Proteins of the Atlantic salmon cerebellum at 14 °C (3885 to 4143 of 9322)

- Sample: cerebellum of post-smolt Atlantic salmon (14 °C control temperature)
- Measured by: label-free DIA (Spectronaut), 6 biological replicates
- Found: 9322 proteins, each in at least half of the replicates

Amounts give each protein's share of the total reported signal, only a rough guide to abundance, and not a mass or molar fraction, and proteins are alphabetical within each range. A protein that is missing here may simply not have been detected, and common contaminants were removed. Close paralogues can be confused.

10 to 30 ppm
gene,protein
ablim2,Actin-binding LIM protein 2 isoform X1
AGAL,Alpha-galactosidase
AGM1,Phosphoacetylglucosamine mutase
agmat,"Agmatinase, mitochondrial isoform X1"
ap3b1,AP-3 complex subunit beta
aplp2,Amyloid-like protein 2 isoform X1
BOLA1,BolA-like protein 1
BR44L,Mitochondrial pyruvate carrier
btbd11,Ankyrin repeat and BTB/POZ domain-containing protein BTBD11 isoform X1
camsap2,Calmodulin-regulated spectrin-associated protein 2 isoform X1
CC060,NADH dehydrogenase [ubiquinone] 1 alpha subcomplex assembly factor 3
cc134,Coiled-coil domain-containing protein 134 isoform X1
ccd50,Coiled-coil domain-containing protein 50 isoform X1
ccd92,Coiled-coil domain-containing protein 92 isoform X1
ckm1,creatine kinase
CO7,Complement component C7
coasy,Bifunctional coenzyme A synthase isoform X1
col14a1,Collagen alpha-1(XIV) chain isoform X1
COMD2,COMM domain-containing protein 2
cpsf4,Cleavage and polyadenylation specificity factor subunit 4
cssa06h16orf58,RUS1 family protein C16orf58 homolog isoform X1
cstf1,Cleavage stimulation factor 50 kDa subunit
ddhd2,Phospholipase DDHD2 isoform X1
DERL1,Derlin
FBRL,rRNA 2'-O-methyltransferase fibrillarin-like
fundc2,FUN14 domain-containing protein 2
HBS1L,HBS1-like protein
hmg20a,High mobility group protein 20A isoform X1
if3ei,Eukaryotic translation initiation factor 3 subunit L
lgals8,Galectin
LOC100194731,Amine oxidase
LOC106560266,Sec1 family domain-containing protein 2-like
LOC106560665,HECT-type E3 ubiquitin transferase
LOC106561003,Golgi apparatus protein 1
LOC106561011,Ferritin
LOC106561416,Uridylate-specific endoribonuclease
LOC106561595,Kinesin-like protein KIF21A isoform X1
LOC106561714,Caprin-1-like isoform X1
LOC106561737,Reelin
LOC106562153,Amyloid beta A4 precursor protein-binding family A member 2-like isoform X1
LOC106562157,IST1 homolog
LOC106562317,Caprin-1-like isoform X1
LOC106562521,Serine/arginine repetitive matrix protein 2-like
LOC106563168,Crk-like protein
LOC106563603,"Mycophenolic acid acyl-glucuronide esterase, mitochondrial-like"
LOC106563687,Sorting nexin-12-like isoform X1
LOC106563747,LMBR1 domain-containing protein 2-B-like
LOC106564132,Lysosomal alpha-glucosidase-like
LOC106564271,Histone-arginine methyltransferase CARM1
LOC106564830,Complement C3-like
LOC106564875,Ubiquitin carboxyl-terminal hydrolase 34-like
LOC106565008,Calpain-1 catalytic subunit-like
LOC106565016,RNA-binding protein 39-like isoform X1
LOC106565464,"RNA-binding motif, single-stranded-interacting protein 2-like isoform X1"
LOC106565987,RNA-binding protein 6-like isoform X1
LOC106566209,Poly(RC)-binding protein 2-like isoform X1
LOC106566293,DnaJ homolog subfamily C member 5-like
LOC106566333,Uncharacterized protein LOC106566333
LOC106566363,Adenosylhomocysteinase
LOC106566469,Minor histocompatibility antigen H13-like isoform X1
LOC106566663,"NACHT, LRR and PYD domains-containing protein 3-like isoform X1"
LOC106567294,diphosphoinositol-polyphosphate diphosphatase
LOC106567535,Phosphatidylinositol-binding clathrin assembly protein-like isoform X1
LOC106567580,Glutamate receptor
LOC106568136,Serine/threonine-protein phosphatase
LOC106568264,Versican core protein-like
LOC106568295,Tyrosine-protein phosphatase non-receptor type
LOC106568749,F-box-like/WD repeat-containing protein TBL1XR1
LOC106569165,Desmoplakin-like isoform X1
LOC106569531,Transportin-1-like
LOC106569535,Dual specificity mitogen-activated protein kinase kinase 2-like
LOC106570098,Sorting nexin-27-like isoform X1
LOC106570447,Gamma-aminobutyric acid type B receptor subunit 2-like isoform X1
LOC106570616,Sorting nexin-13-like
LOC106571050,YLP motif-containing protein 1-like
LOC106571678,Neurexin-3b isoform X1
LOC106571713,Uridine diphosphate glucose pyrophosphatase-like
LOC106572032,Calcium-transporting ATPase
LOC106572108,Dolichol-phosphate mannosyltransferase subunit 1
LOC106572373,WD repeat-containing protein 13-like isoform X1
LOC106572400,Probable carboxypeptidase PM20D1.2
LOC106572556,RNA helicase
LOC106572628,Serine/threonine-protein phosphatase
LOC106573466,Protein 4.1-like
LOC106573635,Large neutral amino acids transporter small subunit 1-like
LOC106574129,Protein phosphatase inhibitor 2-like
LOC106574282,CCR4-NOT transcription complex subunit 9
LOC106574449,Cytoplasmic protein
LOC106574647,Tetraspanin
LOC106574842,Copine-4 isoform X1
LOC106575641,Histone deacetylase
LOC106576053,Aldose reductase-like isoform X1
LOC106576077,"Single-stranded DNA-binding protein, mitochondrial-like isoform X1"
LOC106576174,Coiled-coil domain-containing protein 136-like isoform X1
LOC106576218,"Enoyl-CoA hydratase domain-containing protein 3, mitochondrial-like isoform X1"
LOC106576618,Peptide-methionine (R)-S-oxide reductase
LOC106576863,Stress-activated protein kinase JNK
LOC106577155,non-specific serine/threonine protein kinase
LOC106577487,RNA helicase
LOC106577647,DnaJ homolog subfamily C member 3-like
LOC106577840,UPF0687 protein C20orf27 homolog
LOC106577942,FACT complex subunit
LOC106578299,Leucine-rich repeat-containing protein 4B-like
LOC106578658,Leucine zipper transcription factor-like protein 1
LOC106578928,Protein transport protein Sec24C-like isoform X1
LOC106579110,Rho GTPase-activating protein 23-like isoform X1
LOC106580180,Transmembrane emp24 domain-containing protein 7-like
LOC106580331,AP complex subunit beta
LOC106580677,NADPH--cytochrome P450 reductase
LOC106580763,Mitochondrial import inner membrane translocase subunit TIM50
LOC106580858,WD repeat-containing protein 20-like isoform X1
LOC106580880,B-cell CLL/lymphoma 7 protein family member B-B-like isoform X1
LOC106580937,Alpha-2-macroglobulin-like
LOC106580974,Spartin-like isoform X1
LOC106581163,RNA polymerase II-associated factor 1 homolog
LOC106581831,non-specific serine/threonine protein kinase
LOC106581933,Diacylglycerol kinase
LOC106582012,Importin subunit alpha
LOC106582178,Islet cell autoantigen 1-like
LOC106582242,Interferon-induced guanylate-binding protein 1-like
LOC106582271,Pre-mRNA-splicing factor CWC22 homolog
LOC106582733,Protein phosphatase 1H-like isoform X1
LOC106583103,Rootletin-like isoform X1
LOC106583876,Serine/threonine-protein kinase BRSK2-like isoform X1
LOC106584025,KN motif and ankyrin repeat domain-containing protein 4-like
LOC106584195,Trafficking protein particle complex subunit 8-like isoform X1
LOC106584394,Fibronectin type III and SPRY domain-containing protein 1 isoform X1
LOC106584474,Plexin-B2-like
LOC106584988,Squamous cell carcinoma antigen recognized by T-cells 3-like isoform X1
LOC106585260,Phosphofurin acidic cluster sorting protein 2-like isoform X1
LOC106585281,Zinc finger CCHC domain-containing protein 8
LOC106585764,Hyaluronan and proteoglycan link protein 1-like isoform X1
LOC106585808,Metallo-beta-lactamase domain-containing protein 2-like
LOC106586456,Titin-like isoform X1
LOC106586779,"phosphatidylinositol-3,4-bisphosphate 4-phosphatase"
LOC106587038,Solute carrier family 12 member 2-like isoform X1
LOC106587118,Autophagy-related protein 13
LOC106587191,Ubiquitin carboxyl-terminal hydrolase 47
LOC106587230,SH2 domain-containing adapter protein F-like isoform X1
LOC106587739,Liprin-alpha-1-like isoform X2
LOC106588450,CCR4-NOT transcription complex subunit 3-like isoform X1
LOC106588592,Cleavage and polyadenylation specificity factor subunit 1-like
LOC106588673,3-oxoacyl-[acyl-carrier-protein] synthase
LOC106588686,PHD finger protein 14-like isoform X1
LOC106589075,Importin subunit alpha
LOC106589149,N-terminal EF-hand calcium-binding protein 1-like
LOC106589781,Exportin-5-like
LOC106590358,"Dynein heavy chain 5, axonemal-like"
LOC106591268,Sulfhydryl oxidase
LOC106592102,WD repeat domain phosphoinositide-interacting protein 2
LOC106592294,TRPM8 channel-associated factor homolog
LOC106592341,Guanine nucleotide-binding protein subunit gamma
LOC106592363,Dual specificity mitogen-activated protein kinase kinase 1-like
LOC106592875,Coronin-7-like
LOC106593509,DOMON domain-containing protein FRRS1L-like
LOC106594225,RNA polymerase-associated protein LEO1
LOC106594566,Nucleoporin SEH1 isoform X1
LOC106595467,Electrogenic sodium bicarbonate cotransporter 1-like
LOC106597167,Transferrin receptor protein 1
LOC106598984,Dipeptidyl peptidase 9-like isoform X1
LOC106599479,Disco-interacting protein 2 homolog C isoform X1
LOC106600433,THO complex subunit 1-like
LOC106600868,Sodium channel protein
LOC106601235,Tetratricopeptide repeat protein 7B isoform X1
LOC106602090,Huntingtin-like
LOC106602508,Uncharacterized protein isoform X2
LOC106602516,Ubiquitin-like modifier-activating enzyme 6
LOC106602942,Rab proteins geranylgeranyltransferase component A 2-like isoform X1
LOC106603108,non-specific serine/threonine protein kinase
LOC106603123,Signal-induced proliferation-associated protein 1-like isoform X1
LOC106603515,"A-kinase anchor protein 10, mitochondrial-like"
LOC106603701,"Myb-related transcription factor, partner of profilin-like"
LOC106603731,TIP41-like protein
LOC106604166,Protocadherin-11 X-linked-like isoform X1
LOC106604511,Electron transfer flavoprotein-ubiquinone oxidoreductase
LOC106604534,Phosphatidylinositide phosphatase SAC2-like isoform X1
LOC106604772,protein-serine/threonine phosphatase
LOC106605295,SE-cephalotoxin-like isoform X1
LOC106605311,Lamin-A-like
LOC106605350,Dynactin subunit 3-like
LOC106605401,Valine--tRNA ligase
LOC106605648,Collagen triple helix repeat-containing protein 1-like isoform X1
LOC106606697,Cytosolic Fe-S cluster assembly factor narfl-like isoform X1
LOC106606756,RNA helicase
LOC106606976,Ras-related protein Rab-37-like isoform X1
LOC106607494,Insulin-like growth factor 2 mRNA-binding protein 1 isoform X1
LOC106607566,Pumilio homolog 2-like isoform X1
LOC106608267,Regulator of G-protein signaling 6-like
LOC106608492,Ciliary neurotrophic factor
LOC106608754,Vigilin-like
LOC106609095,Laminin subunit beta-1-like
LOC106609157,Choline O-acetyltransferase-like
LOC106609209,cAMP-dependent protein kinase type II-beta regulatory subunit-like
LOC106609263,Aryl hydrocarbon receptor nuclear translocator-like
LOC106609356,Endoplasmin-like
LOC106610253,ELMO domain-containing protein 2-like
LOC106610620,"RNA transcription, translation and transport factor protein"
LOC106610941,Protein C9orf72-like isoform X1
LOC106611642,ATP-binding cassette sub-family A member 1-like
LOC106611807,Vinculin
LOC106612247,Leucine-rich repeat-containing protein 59-like
LOC106612308,FAS-associated factor 2
LOC106612514,Alpha-2-macroglobulin-like
LOC106612664,Transmembrane protein 199-like
LOC106612695,Dystonin-like isoform X1
LOC106613010,Phosphatidylinositol-binding clathrin assembly protein-like isoform X1
LOC106613097,Unconventional myosin-XVIIIa-like isoform X1
LOC106613149,Heterogeneous nuclear ribonucleoprotein R-like isoform X1
LOC106613237,"cGMP-dependent 3',5'-cyclic phosphodiesterase-like"
LOC106613587,Antithrombin-III-like
LOC106613725,Neurocan core protein-like
LPPR1,Lipid phosphate phosphatase-related protein type 1
lsm12,Lsm12 homolog
LYPL1,palmitoyl-protein hydrolase
map2k1ip1,Mitogen-activated protein kinase kinase 1 interacting protein
mrpl37,"39S ribosomal protein L37, mitochondrial"
mtor,Serine/threonine-protein kinase TOR
nat9,N-acetyltransferase 9
ncor2,Nuclear receptor corepressor 2 isoform X1
ncstn,Nicastrin
nkiras1,NF-kappa-B inhibitor-interacting Ras-like protein 1
nme3,Nucleoside diphosphate kinase
nt5m,"5'(3')-deoxyribonucleotidase, mitochondrial"
nubp2,Cytosolic Fe-S cluster assembly factor nubp2
P4R2A,Serine/threonine-protein phosphatase 4 regulatory subunit 2-A
PARP3,Poly [ADP-ribose] polymerase
PCBP2,Poly(RC)-binding protein 2
pkp4,Plakophilin-4 isoform X7
pla2g6,phospholipase A2
POB,ER membrane protein complex subunit 3
pp12c,Protein phosphatase 1 regulatory subunit
ppcs,Phosphopantothenate--cysteine ligase isoform X1
PPGB,Carboxypeptidase
prpf6,Pre-mRNA-processing factor 6
qtrt1,Queuine tRNA-ribosyltransferase catalytic subunit 1
RAB5C,Ras-related protein Rab-5C
rbx1,E3 ubiquitin-protein ligase RBX1
RBX2,RING-box protein 2
RL14,60S ribosomal protein L14
RM11,60S ribosomal protein L12
rpl17,60S ribosomal protein L17
rpl6,60S ribosomal protein L6
RT36,"28S ribosomal protein S36, mitochondrial-like isoform X2"
sec16a,Protein transport protein sec16
SH3L1,SH3 domain-binding glutamic acid-rich-like protein
SLAF7,SLAM family member 7
slc30a9,"Proton-coupled zinc antiporter SLC30A9, mitochondrial"
slc6a11,Transporter
SPCS2,Signal peptidase complex subunit 2
st14,Suppressor of tumorigenicity 14 protein
stim1,Stromal interaction molecule 1 isoform X1
TBCD,Tubulin-specific chaperone D
tfg,Protein TFG isoform X2
TIM23,Mitochondrial import inner membrane translocase subunit TIM23
TP4A2,Tyrosine phosphatase type IVA 2
trmt5,tRNA (guanine(37)-N1)-methyltransferase
ttr,Transthyretin
TXN4A,Thioredoxin-like protein
ubr1,E3 ubiquitin-protein ligase